== RAD23B (UV excision repair protein RAD23) in Equus caballus ==

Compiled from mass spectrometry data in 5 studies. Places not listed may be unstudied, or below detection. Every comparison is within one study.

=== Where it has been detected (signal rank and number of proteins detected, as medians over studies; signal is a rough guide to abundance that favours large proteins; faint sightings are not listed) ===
- endometrium | #400 of 2000 (1 study)
- left ventricle | #960 of 4500 (1 study)
- right atrium | #1000 of 4800 (1 study)
- right ventricle | #1100 of 4600 (1 study)
- superficial digital flexor tendon | #1000 of 4600 (1 study)
- articular cartilage | #870 of 3000 (1 study)
- common digital extensor tendon | #990 of 3800 (1 study)
- deep digital flexor tendon | #1100 of 3900 (1 study)
- left atrium | #1200 of 4500 (1 study)
- dental pulp | #610 of 880 (1 study)